Effect of the PDE7A inhibitor BRL-50481 on anionic metabolites in human MDA-MB-231 breast cancer cells

PDE7A is a phosphodiesterase that breaks down cyclic AMP, and it is overexpressed in many triple-negative breast cancers. MDA-MB-231 triple-negative breast cancer cells were treated for 72 hours with the selective PDE7A inhibitor BRL-50481 or with DMSO vehicle. Negatively charged metabolites were then measured by capillary electrophoresis coupled to time-of-flight mass spectrometry. The study links PDE7A inhibition to reduced de novo pyrimidine synthesis through lower expression of the enzyme DHODH.

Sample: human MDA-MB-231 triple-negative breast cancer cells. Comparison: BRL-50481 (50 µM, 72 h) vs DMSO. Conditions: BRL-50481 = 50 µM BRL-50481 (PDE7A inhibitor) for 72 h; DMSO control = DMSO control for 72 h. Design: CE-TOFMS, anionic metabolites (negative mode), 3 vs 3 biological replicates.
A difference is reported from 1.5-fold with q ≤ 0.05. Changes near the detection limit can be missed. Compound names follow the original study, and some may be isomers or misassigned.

Of 44 compounds tested, 1 was higher and none lower in “BRL-50481” than in “DMSO control”.

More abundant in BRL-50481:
metabolite,fold
2-Oxoglutaric acid,1.7×

2-Oxoglutarate, a TCA cycle intermediate, rose about 1.7-fold under the inhibitor. The study described the fall in de novo pyrimidine intermediates such as UMP as a trend.